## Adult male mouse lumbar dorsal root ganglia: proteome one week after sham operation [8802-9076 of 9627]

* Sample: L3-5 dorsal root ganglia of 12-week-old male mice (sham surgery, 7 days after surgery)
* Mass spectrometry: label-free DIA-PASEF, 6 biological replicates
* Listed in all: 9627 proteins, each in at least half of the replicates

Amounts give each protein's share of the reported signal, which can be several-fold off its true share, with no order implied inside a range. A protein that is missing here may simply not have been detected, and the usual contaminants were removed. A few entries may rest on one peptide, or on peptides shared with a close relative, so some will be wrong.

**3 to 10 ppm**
Gene	Description
Abcc10	ATP-binding cassette sub-family C member 10
Abi3	ABI gene family member 3
Abitram	Protein Abitram
Abtb1	Ankyrin repeat and BTB/POZ domain-containing protein 1
Actr6	Actin-related protein 6
Adat2	tRNA-specific adenosine deaminase 2
Adat3	Probable inactive tRNA-specific adenosine deaminase-like protein 3
Adcy8	Adenylate cyclase type 8
Amer1	APC membrane recruitment protein 1
Anapc11	Anaphase-promoting complex subunit 11
Ankrd11	Ankyrin repeat domain-containing protein 11
Ankrd2	Ankyrin repeat domain-containing protein 2
Aopep	Aminopeptidase O
Apbb3	Amyloid-beta A4 precursor protein-binding family B member 3
Aplf	Aprataxin and PNK-like factor
Arap3	Arf-GAP with Rho-GAP domain, ANK repeat and PH domain-containing protein 3
Atad2	ATPase family AAA domain-containing protein 2
Atf2	Cyclic AMP-dependent transcription factor ATF-2
Atg4a	Cysteine protease ATG4A
Atraid	All-trans retinoic acid-induced differentiation factor
Auts2	Autism susceptibility gene 2 protein homolog
B4galt5	Beta-1,4-galactosyltransferase 5
Bap1	Ubiquitin carboxyl-terminal hydrolase BAP1
Baz2b	Bromodomain adjacent to zinc finger domain protein 2B
Bbs5	BBSome complex member BBS5
Bhmt	Betaine--homocysteine S-methyltransferase 1
Bmpr1b	Bone morphogenetic protein receptor type-1B
Bves	
Cacnb2/Cacnb3/Cacnb4	Voltage-dependent L-type calcium channel subunit beta-2
Cbarp	Voltage-dependent calcium channel beta subunit-associated regulatory protein
Cbx6	Chromobox protein homolog 6
Ccdc28b	Coiled-coil domain-containing protein 28B
Ccdc85c	Coiled-coil domain-containing protein 85C
Cdk2	Cyclin-dependent kinase 2
Cdkl2	Cyclin-dependent kinase-like 2
Cdkl4	Cyclin-dependent kinase-like 4
Chad	Chondroadherin
Chi3l1	Chitinase-3-like protein 1
Chrac1	Chromatin accessibility complex protein 1
Clmp	CXADR-like membrane protein
Cntrob	Centrobin
Coa5	Cytochrome c oxidase assembly factor 5
Coq10b	Coenzyme Q-binding protein COQ10 homolog B, mitochondrial
Cox11	Cytochrome c oxidase assembly protein COX11, mitochondrial
Cript	Cysteine-rich PDZ-binding protein
Csf1	Macrophage colony-stimulating factor 1
Cspp1	Centrosome and spindle pole associated protein 1
Cxcr4	C-X-C chemokine receptor type 4
Cyb561	Transmembrane ascorbate-dependent reductase CYB561
Cyp2e1	Cytochrome P450 2E1
D2hgdh	D-2-hydroxyglutarate dehydrogenase, mitochondrial
Ddn	Dendrin
Def8	Differentially expressed in FDCP 8
Dgcr2	Integral membrane protein DGCR2/IDD
Dgkb	Diacylglycerol kinase beta
Dhx58	ATP-dependent RNA helicase DHX58
Dnase1l1	Deoxyribonuclease-1-like 1
Dnmbp	Dynamin-binding protein
Dus2	tRNA-dihydrouridine(20) synthase [NAD(P)+]-like
Efcab7	EF-hand calcium-binding domain-containing protein 7
Efnb3	Ephrin-B3
Egfl7	Epidermal growth factor-like protein 7
Eid2	EP300-interacting inhibitor of differentiation 2
Emsy	BRCA2-interacting transcriptional repressor EMSY
Eola1	Protein EOLA1
Epc2	Enhancer of polycomb homolog 2
Epha3/Epha4/Epha5	Ephrin type-A receptor 3
Epha5/Epha6/Epha7	Ephrin type-A receptor 5
Erg	Transcriptional regulator ERG
Esrra	Steroid hormone receptor ERR1
Fam118b	Protein FAM118B
Fam131a	Protein FAM131A
Fam135a	Protein FAM135A
Fam13a	Protein FAM13A
Fam13b	Protein FAM13B
Fam89a	Protein FAM89A
Fbh1	F-box DNA helicase 1
Fbxl17	F-box/LRR-repeat protein 17
Fcgr3	Low affinity immunoglobulin gamma Fc region receptor III
Fhdc1	FH2 domain-containing protein 1
Fkbpl	FK506-binding protein-like
Fli1	Friend leukemia integration 1 transcription factor
Foxn3	Forkhead box protein N3
Fpgt	Fucose-1-phosphate guanylyltransferase
Furin	Furin
Galnt18	Polypeptide N-acetylgalactosaminyltransferase 18
Gemin2	Gem-associated protein 2
Gemin8	Gem-associated protein 8
Gimap3/Gimap5	GTPase IMAP family member 3
Gimap8	GTPase IMAP family member 8
Glrb	Glycine receptor subunit beta
Glyctk	Glycerate kinase
Gmeb2	Glucocorticoid modulatory element-binding protein 2
Gmip	GEM-interacting protein
Gpr137b	Integral membrane protein GPR137B
Grik2	Glutamate receptor ionotropic, kainate 2
Grm4	Metabotropic glutamate receptor 4
Gtf3c6	General transcription factor 3C polypeptide 6
Gxylt1	Glucoside xylosyltransferase 1
Habp2	Factor VII-activating protease
Haus2	HAUS augmin-like complex subunit 2
Heph	Hephaestin
Herpud2	Homocysteine-responsive endoplasmic reticulum-resident ubiquitin-like domain member 2 protein
Hexd	Hexosaminidase D
Hmg20b	SWI/SNF-related matrix-associated actin-dependent regulator of chromatin subfamily E member 1-related
Hpdl	4-hydroxyphenylpyruvate dioxygenase-like protein
Hspb2	Heat shock protein beta-2
Ica1l	Islet cell autoantigen 1-like protein
Ift52	Intraflagellar transport protein 52 homolog
Il33	Interleukin-33
Immp2l	Mitochondrial inner membrane protease subunit 2
Ing3	Inhibitor of growth protein 3
Inip	SOSS complex subunit C
Ints15	Integrator complex subunit 15
Irf6	Interferon regulatory factor 6
Irs1	Insulin receptor substrate 1
Jph2	Junctophilin-2
Kbtbd4	Kelch repeat and BTB domain-containing protein 4
Kcnh1/Kcnh5	Voltage-gated delayed rectifier potassium channel KCNH1
Kcnh2	Voltage-gated inwardly rectifying potassium channel KCNH2
Kcnip2	A-type potassium channel modulatory protein KCNIP2
Kdm1b	Lysine-specific histone demethylase 1B
Kdm4b	Lysine-specific demethylase 4B
Kdm6a	Lysine-specific demethylase 6A
Khdc4	KH homology domain-containing protein 4
Kifc1	Kinesin-like protein KIFC1
Klhdc8b	Kelch domain-containing protein 8B
Klhl15	Kelch-like protein 15
Klhl41	Kelch-like protein 41
Kmt2c	Histone-lysine N-methyltransferase 2C
Lig1	DNA ligase 1
Lin7b	Protein lin-7 homolog B
Lpin2	Phosphatidate phosphatase LPIN2
Lpl	Lipoprotein lipase
Lrch2	Leucine-rich repeat and calponin homology domain-containing protein 2
Lrig1	Leucine-rich repeats and immunoglobulin-like domains protein 1
Lyrm9	LYR motif-containing protein 9
Lyve1	Lymphatic vessel endothelial hyaluronic acid receptor 1
Mageh1	Melanoma-associated antigen H1
Map3k1	Mitogen-activated protein kinase kinase kinase 1
Map3k12/Map3k15/Map3k5/…	Mitogen-activated protein kinase kinase kinase 12
Marf1	Meiosis regulator and mRNA stability factor 1
Mbtps1	Membrane-bound transcription factor site-1 protease
Med28	Mediator of RNA polymerase II transcription subunit 28
Mettl2	tRNA N(3)-cytidine methyltransferase METTL2
Mettl22	Methyltransferase-like protein 22
Mex3b/Mex3d	RNA-binding protein MEX3B
Mfsd6	Major facilitator superfamily domain-containing protein 6
Mlc1	Membrane protein MLC1
Mmp17	Matrix metalloproteinase-17
Mst1	Hepatocyte growth factor-like protein
Muc4	Mucin-4
Myl3	Myosin light chain 3
Naa11	N-alpha-acetyltransferase 11
Nadsyn1	Glutamine-dependent NAD(+) synthetase
Nat1/Nat2/Nat3	Arylamine N-acetyltransferase 1
Natd1	Protein NATD1
Ncf4	Neutrophil cytosol factor 4
Nckap5l	Nck-associated protein 5-like
Ncoa3	Nuclear receptor coactivator 3
Nek8	Serine/threonine-protein kinase Nek8
Nfatc2ip	NFATC2-interacting protein
Nkain4	Sodium/potassium-transporting ATPase subunit beta-1-interacting protein 4
Nkapl	NKAP-like protein
Nlrc3	Protein NLRC3
Nom1	Nucleolar MIF4G domain-containing protein 1
Npr1/Npr2	Atrial natriuretic peptide receptor 1
Nsd1	Histone-lysine N-methyltransferase, H3 lysine-36 specific
Oma1	Metalloendopeptidase OMA1, mitochondrial
Omp	Olfactory marker protein
Osbp2	Oxysterol-binding protein 2
P2ry2	P2Y purinoceptor 2
Pank1	Pantothenate kinase 1
Panx1	Pannexin-1
Pcgf2	Polycomb group RING finger protein 2
Pcnx4	Pecanex-like protein 4
Pde3a	cGMP-inhibited 3',5'-cyclic phosphodiesterase 3A
Pdss2	All trans-polyprenyl-diphosphate synthase PDSS2
Pglyrp1	Peptidoglycan recognition protein 1
Phf11	PHD finger protein 11
Phf20	PHD finger protein 20
Phtf2	Protein PHTF2
Pign	GPI ethanolamine phosphate transferase 1
Pnck	Calcium/calmodulin-dependent protein kinase type 1B
Pola1	DNA polymerase alpha catalytic subunit
Polr1e	DNA-directed RNA polymerase I subunit RPA49
Pou2f1	POU domain, class 2, transcription factor 1
Pou3f1/Pou3f2/Pou3f4	POU domain, class 3, transcription factor 1
Pphln1	Periphilin-1
Ppp1r14a	Protein phosphatase 1 regulatory subunit 14A
Prdm10	PR domain zinc finger protein 10
Prim2	DNA primase large subunit
Prr5	Proline-rich protein 5
Prrx1/Prrx2	Paired mesoderm homeobox protein 1
Ptgdr	Prostaglandin D2 receptor
R3hcc1l	Coiled-coil domain-containing protein R3HCC1L
Rad54l2	Helicase ARIP4
Rad9a	Cell cycle checkpoint control protein RAD9A
Rasgef1c	Ras-GEF domain-containing family member 1C
Rbm11	Splicing regulator RBM11
Rbm4b	RNA-binding protein 4B
Rfxap	Regulatory factor X-associated protein
Rgma	Repulsive guidance molecule A
Rnf212b	E3 ubiquitin-protein ligase RNF212B
Robo1	Roundabout homolog 1
rp9	Retinitis pigmentosa 9 protein homolog
Rpap2	Putative RNA polymerase II subunit B1 CTD phosphatase Rpap2
Rpp14	Ribonuclease P protein subunit p14
Rpusd3	Mitochondrial mRNA pseudouridine synthase Rpusd3
Rsl24d1	Probable ribosome biogenesis protein RLP24
Rtn4rl1	Reticulon-4 receptor-like 1
Rxylt1	Ribitol-5-phosphate xylosyltransferase 1
S1pr1	Sphingosine 1-phosphate receptor 1
Samd1	Sterile alpha motif domain-containing protein 1
Scg5	Neuroendocrine protein 7B2
Scgn	Secretagogin
Scn4a	Sodium channel protein type 4 subunit alpha
Sema6a	Semaphorin-6A
Sftpa1	Pulmonary surfactant-associated protein A
Sh3bp5	SH3 domain-binding protein 5
Shc2	SHC-transforming protein 2
Sirt7	NAD-dependent protein deacetylase sirtuin-7
Skap2	Src kinase-associated phosphoprotein 2
Slc14a1	Urea transporter 1
Slc22a15	Solute carrier family 22 member 15
Slc26a7	Anion exchange transporter
Slc35c1	GDP-fucose transporter 1
Slc4a3	Anion exchange protein 3
Slc6a12	Sodium- and chloride-dependent betaine transporter
Slc6a2	Sodium-dependent noradrenaline transporter
Slc7a8	Large neutral amino acids transporter small subunit 2
Smox	Spermine oxidase
Snrnp35	U11/U12 small nuclear ribonucleoprotein 35 kDa protein
Sox17	Transcription factor SOX-17
Sox8	Transcription factor SOX-8
Spindoc	Spindlin interactor and repressor of chromatin-binding protein
Stk31	Serine/threonine-protein kinase 31
Stx11	Syntaxin-11
Syn3	Synapsin-3
Tcf12	Transcription factor 12
Tfdp1	Transcription factor Dp-1
Tfpt	TCF3 fusion partner homolog
Thsd1	Thrombospondin type-1 domain-containing protein 1
Tm4sf1	Transmembrane 4 L6 family member 1
Tmco4	Transmembrane and coiled-coil domain-containing protein 4
Tmco6	Transmembrane and coiled-coil domain-containing protein 6
Tmem117	Transmembrane protein 117
Tmem254	Transmembrane protein 254
Tmem35b	Transmembrane protein 35B
Tmem94	Transmembrane protein 94
Tmprss15	Enteropeptidase
Tp53inp2	Tumor protein p53-inducible nuclear protein 2
Tprn	Taperin
Trim12a	Tripartite motif-containing protein 12A
Trim62	E3 ubiquitin-protein ligase TRIM62
Tsen2	tRNA-splicing endonuclease subunit Sen2
Ttpal	Alpha-tocopherol transfer protein-like
Txnl4b	Thioredoxin-like protein 4B
Usp33	Ubiquitin carboxyl-terminal hydrolase 33
Usp45	Ubiquitin carboxyl-terminal hydrolase 45
Uvssa	UV-stimulated scaffold protein A
Wdcp	WD repeat and coiled-coil-containing protein
Zbtb45	Zinc finger and BTB domain-containing protein 45
Zfp62	Zinc finger protein 62
Zmiz2	Zinc finger MIZ domain-containing protein 2
Znf143	Zinc finger protein 143
Znf260	Zinc finger protein 260
Znf280c	Zinc finger protein 280C
Znf281	Zinc finger protein 281
Znf511	Zinc finger protein 511
Znf513	Zinc finger protein 513
Znf865	Zinc finger protein 865
Znhit6	Box C/D snoRNA protein 1
Znrf1	E3 ubiquitin-protein ligase ZNRF1
Zscan21	Zinc finger and SCAN domain-containing protein 21